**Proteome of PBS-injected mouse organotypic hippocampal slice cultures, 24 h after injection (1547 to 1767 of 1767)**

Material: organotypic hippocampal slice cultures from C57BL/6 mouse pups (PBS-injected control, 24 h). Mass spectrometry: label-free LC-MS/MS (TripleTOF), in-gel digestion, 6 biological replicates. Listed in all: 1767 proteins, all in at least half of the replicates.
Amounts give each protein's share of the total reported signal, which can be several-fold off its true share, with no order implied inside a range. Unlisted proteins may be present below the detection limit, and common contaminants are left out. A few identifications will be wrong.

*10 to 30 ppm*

| Symbol | Description |
| --- | --- |
| Adprh | ADP-ribosylhydrolase ARH1 |
| Aldh4a1 | Delta-1-pyrroline-5-carboxylate dehydrogenase, mitochondrial |
| Anks1b | Ankyrin repeat and sterile alpha motif domain-containing protein 1B |
| Anxa11 | Annexin A11 |
| Anxa3 | Annexin A3 |
| Apeh | Acylamino-acid-releasing enzyme |
| Aplp2 | Amyloid beta precursor like protein 2 |
| Appl2 | DCC-interacting protein 13-beta |
| Arl1 | ADP-ribosylation factor-like protein 1 |
| Arl2 | ADP-ribosylation factor-like protein 2 |
| Arrb1 | Beta-arrestin-1 |
| Asph | Aspartyl/asparaginyl beta-hydroxylase |
| Ass1 | Argininosuccinate synthase |
| Atad1 | Outer mitochondrial transmembrane helix translocase |
| Atxn2l | Ataxin-2-like protein |
| Bag3 | BAG family molecular chaperone regulator 3 |
| Bcl2l13 | Bcl-2-like protein 13 |
| Bphl | Serine hydrolase BPHL |
| C2cd2l | Phospholipid transfer protein C2CD2L |
| Cacng8 | Voltage-dependent calcium channel gamma-8 subunit |
| Calu | Calumenin |
| Capn5 | Calpain-5 |
| Caskin1 | Caskin-1 |
| Cdc42bpa | Serine/threonine-protein kinase MRCK alpha |
| Cep170 | Centrosomal protein of 170 kDa |
| Cfb | Complement factor B |
| Clta | Clathrin light chain A |
| Cnpy2 | Protein canopy homolog 2 |
| Cops3 | COP9 signalosome complex subunit 3 |
| Crkl | Crk-like protein |
| Csnk1d/Csnk1e | Casein kinase I isoform delta |
| Ctsa | Lysosomal protective protein |
| Cul1 | Cullin-1 |
| Cul2 | Cullin-2 |
| Cyb5b | Cytochrome b5 type B |
| Cyp51a1 | Lanosterol 14-alpha demethylase |
| Dhx30 | ATP-dependent RNA helicase DHX30 |
| Eif3g | Eukaryotic translation initiation factor 3 subunit G |
| Eif3i | Eukaryotic translation initiation factor 3 subunit I |
| Eif3j1/Eif3j2 | Eukaryotic translation initiation factor 3 subunit J-A |
| Eif4g3 | Eukaryotic translation initiation factor 4 gamma 3 |
| Elfn2 | Protein phosphatase 1 regulatory subunit 29 |
| Elmo2 | Engulfment and cell motility protein 2 |
| Elob | Elongin-B |
| Epm2aip1 | EPM2A-interacting protein 1 |
| Erbin | Erbin |
| Ewsr1 | RNA-binding protein EWS |
| Exoc1 | Exocyst complex component 1 |
| Exoc5 | Exocyst complex component 5 |
| Fam169a | Soluble lamin-associated protein of 75 kDa |
| Fbxl16 | F-box/LRR-repeat protein 16 |
| Fech | Ferrochelatase, mitochondrial |
| Flii | Protein flightless-1 homolog |
| Folh1 | Glutamate carboxypeptidase 2 |
| Gabrg2 | Gamma-aminobutyric acid receptor subunit gamma-2 |
| Gclc | Glutamate--cysteine ligase catalytic subunit |
| Glipr2 | Golgi-associated plant pathogenesis-related protein 1 |
| Golga3 | Golgin subfamily A member 3 |
| Gpr37l1 | G-protein coupled receptor 37-like 1 |
| Grm3 | Metabotropic glutamate receptor 3 |
| H1-4 | Histone H1.4 |
| Hcfc1 | Host cell factor 1 |
| Hibch | 3-hydroxyisobutyryl-CoA hydrolase, mitochondrial |
| Hnrnph3 | Isoform of D3Z3N4, MCG11326, isoform CRA_b |
| Hnrnpll | Heterogeneous nuclear ribonucleoprotein L-like |
| Hpx | Hemopexin |
| Icam1 | Intercellular adhesion molecule 1 |
| Ipo9 | Importin-9 |
| Itgb2 | Integrin beta-2 |
| Itpr1 | Inositol 1,4,5-trisphosphate-gated calcium channel ITPR1 |
| Kidins220 | Protein Kidins220 |
| Kif21a | Kinesin-like protein KIF21A |
| Kifbp | KIF-binding protein |
| Lamc1 | Laminin subunit gamma-1 |
| Lgalsl | Galectin-related protein |
| Lingo1 | Leucine-rich repeat and immunoglobulin-like domain-containing nogo receptor-interacting protein 1 |
| Mal2 | Protein MAL2 |
| Man2c1 | Alpha-mannosidase 2C1 |
| Manf | Mesencephalic astrocyte-derived neurotrophic factor |
| Map1s | Microtubule-associated protein 1S |
| Mapk8ip3 | C-Jun-amino-terminal kinase-interacting protein 3 |
| Mark3 | MAP/microtubule affinity-regulating kinase 3 |
| Metap2 | Methionine aminopeptidase 2 |
| Mms19 | MMS19 nucleotide excision repair protein homolog |
| Myg1 | MYG1 exonuclease |
| Naa25 | N-alpha-acetyltransferase 25, NatB auxiliary subunit |
| Ndufb3 | NADH dehydrogenase [ubiquinone] 1 beta subcomplex subunit 3 |
| Nrp1 | Neuropilin-1 |
| Paip1 | Polyadenylate-binding protein-interacting protein 1 |
| Pak1 | Serine/threonine-protein kinase PAK 1 |
| Pdlim5 | PDZ and LIM domain protein 5 |
| Pdpr | Pyruvate dehydrogenase phosphatase regulatory subunit, mitochondrial |
| Pds5b | Sister chromatid cohesion protein PDS5 homolog B |
| Pfdn4 | Isoform of Q3UWL8, Prefoldin subunit 4 |
| Phka1 | Phosphorylase b kinase regulatory subunit alpha, skeletal muscle isoform |
| Pi4ka | Phosphatidylinositol 4-kinase alpha |
| Plppr4 | Phospholipid phosphatase-related protein type 4 |
| Pnn | Pinin |
| Ppfia2 | Liprin-alpha-2 |
| Ppm1b | Protein phosphatase 1B |
| Prepl | Prolyl endopeptidase-like |
| Prpf40a | Pre-mRNA-processing factor 40 homolog A |
| Ptprf | Receptor-type tyrosine-protein phosphatase F |
| Pycr2 | Pyrroline-5-carboxylate reductase 2 |
| Rac3 | Ras-related C3 botulinum toxin substrate 3 |
| Ralb | Ras-related protein Ral-B |
| Rangap1 | Ran GTPase-activating protein 1 |
| Rbm39 | RNA-binding protein 39 |
| Reep5 | Receptor expression-enhancing protein 5 |
| Rhog | Rho-related GTP-binding protein RhoG |
| Rpl34 | Large ribosomal subunit protein eL34 |
| Rragc/Rragd | Ras-related GTP-binding protein C |
| Safb | Scaffold attachment factor B1 |
| Scamp2 | Secretory carrier-associated membrane protein 2 |
| Sec24a | Protein transport protein Sec24A |
| Selenbp2/Selenbp1 | Selenium-binding protein 2 |
| Sh3bgrl3 | SH3 domain-binding glutamic acid-rich-like protein 3 |
| Sh3gl1 | Endophilin-A2 |
| Shank3 | SH3 and multiple ankyrin repeat domains protein 3 |
| Sipa1l1 | Signal-induced proliferation-associated 1-like protein 1 |
| Slc12a2 | Solute carrier family 12 member 2 |
| Slc12a4 | Solute carrier family 12 member 4 |
| Slc25a51 | Mitochondrial nicotinamide adenine dinucleotide transporter SLC25A51 |
| Slc32a1 | Vesicular inhibitory amino acid transporter |
| Slc4a10 | Sodium-driven chloride bicarbonate exchanger |
| Slk | STE20-like serine/threonine-protein kinase |
| Snx27 | Sorting nexin-27 |
| Snx6 | Sorting nexin-6 |
| Specc1 | Cytospin-B |
| Stk24/Stk26/Stk25 | Serine/threonine-protein kinase 24 |
| Strn3 | Striatin-3 |
| Stxbp5l | Syntaxin-binding protein 5-like |
| Taok1 | Serine/threonine-protein kinase TAO1 |
| Tars3 | Threonine--tRNA ligase 2, cytoplasmic |
| Tbcd | Tubulin-specific chaperone D |
| Tcerg1 | Transcription elongation regulator 1 |
| Thrap3 | Thyroid hormone receptor-associated protein 3 |
| Tmed7 | Isoform of D3YZZ5, Protein Tmed7 |
| Tmx3 | Protein disulfide-isomerase TMX3 |
| Tnks1bp1 | 182 kDa tankyrase-1-binding protein |
| Trappc9 | Trafficking protein particle complex subunit 9 |
| Trnt1 | CCA tRNA nucleotidyltransferase 1, mitochondrial |
| Ttn | Titin |
| Uba6 | Ubiquitin-like modifier-activating enzyme 6 |
| Ube3c | Ubiquitin-protein ligase E3C |
| Unc13a | Protein unc-13 homolog A |
| Vps50 | Syndetin |
| Washc5 | WASH complex subunit 5 |
| Wbp2 | WW domain-binding protein 2 |
| Wdr13 | WD repeat-containing protein 13 |
| Wnk1/Wnk4/Wnk2 | Serine/threonine-protein kinase WNK1 |
| Xpo7 | Exportin-7 |

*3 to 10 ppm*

| Gene name | Protein name |
| --- | --- |
| Abcf1 | ATP-binding cassette sub-family F member 1 |
| Acad11 | Acyl-CoA dehydrogenase family member 11 |
| Ap3b1 | AP-3 complex subunit beta-1 |
| Apba2 | Amyloid-beta A4 precursor protein-binding family A member 2 |
| Arhgap32 | Rho GTPase-activating protein 32 |
| Arhgap39 | Rho GTPase-activating protein 39 |
| Arhgap44 | Rho GTPase-activating protein 44 |
| Arvcf | Splicing regulator ARVCF |
| Atp2b4 | Plasma membrane calcium-transporting ATPase 4 |
| Cdc5l | Cell division cycle 5-like protein |
| Cdh13 | Cadherin-13 |
| Clasp1 | CLIP-associating protein 1 |
| Ctps1 | CTP synthase 1 |
| Cul4a | Cullin-4A |
| Dctn4 | Dynactin subunit 4 |
| Ddah2 | Putative hydrolase DDAH2 |
| Dhx57 | Putative ATP-dependent RNA helicase DHX57 |
| Dnajb1 | DnaJ homolog subfamily B member 1 |
| Dync1i1 | Cytoplasmic dynein 1 intermediate chain 1 |
| Eif5b | Eukaryotic translation initiation factor 5B |
| Eipr1 | EARP and GARP complex-interacting protein 1 |
| Evi5l | Isoform of H3BKQ3, Protein Evi5l |
| Exoc3 | Exocyst complex component 3 |
| Exoc6b | Exocyst complex component 6B |
| Fmr1 | Fragile X messenger ribonucleoprotein 1 |
| Gbe1 | 1,4-alpha-glucan-branching enzyme |
| Gfpt1 | Glutamine--fructose-6-phosphate aminotransferase [isomerizing] 1 |
| Gns | N-acetylglucosamine-6-sulfatase |
| Gpam | Glycerol-3-phosphate acyltransferase 1, mitochondrial |
| Hsd17b8 | (3R)-3-hydroxyacyl-CoA dehydrogenase |
| Iqsec2 | IQ motif and SEC7 domain-containing protein 2 |
| Kif21b | Kinesin-like protein KIF21B |
| Limch1 | LIM and calponin homology domains-containing protein 1 |
| Marcksl1 | MARCKS-related protein |
| Mia3 | Transport and Golgi organization protein 1 homolog |
| Nav1 | Neuron navigator 1 |
| Nek9 | Serine/threonine-protein kinase Nek9 |
| Nf1 | Neurofibromin |
| Nfs1 | Cysteine desulfurase |
| Nit2 | Omega-amidase NIT2 |
| Nup133 | Nuclear pore complex protein Nup133 |
| Pcdh9 | Isoform of F8VPK8, Protein Pcdh9 |
| Pgam5 | Serine/threonine-protein phosphatase PGAM5, mitochondrial |
| Plcb3 | 1-phosphatidylinositol 4,5-bisphosphate phosphodiesterase beta-3 |
| Prrc2c | Protein PRRC2C |
| Pvalb | Parvalbumin alpha |
| Rasa1 | Protein Rasa1 |
| Rraga/Rragb | Ras-related GTP-binding protein A |
| Scamp3 | Secretory carrier-associated membrane protein 3 |
| Shank1 | SH3 and multiple ankyrin repeat domains protein 1 |
| Slc24a2 | Sodium/potassium/calcium exchanger 2 |
| Slc38a3 | Sodium-coupled neutral amino acid transporter 3 |
| Slc44a2 | Choline transporter-like protein 2 |
| Sorcs2 | VPS10 domain-containing receptor SorCS2 |
| Sphkap | A-kinase anchor protein SPHKAP |
| Sri | Sorcin |
| Srrt | Serrate RNA effector molecule homolog |
| Strip1 | Striatin-interacting protein 1 |
| Stxbp5 | Syntaxin-binding protein 5 |
| Syne1 | Nesprin-1 |
| Tmed2 | Transmembrane emp24 domain-containing protein 2 |
| Trim46 | Tripartite motif-containing protein 46 |
| Trip12 | E3 ubiquitin-protein ligase TRIP12 |
| Urod | Uroporphyrinogen decarboxylase |
| Usp12/Usp46 | Ubiquitin carboxyl-terminal hydrolase 12 |
| Wipf3 | WAS/WASL-interacting protein family member 3 |
| Zfr | Zinc finger RNA-binding protein |

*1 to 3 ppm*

| Gene name | Description |
| --- | --- |
| Mob4 | MOB-like protein phocein |
| Myadm | Myeloid-associated differentiation marker |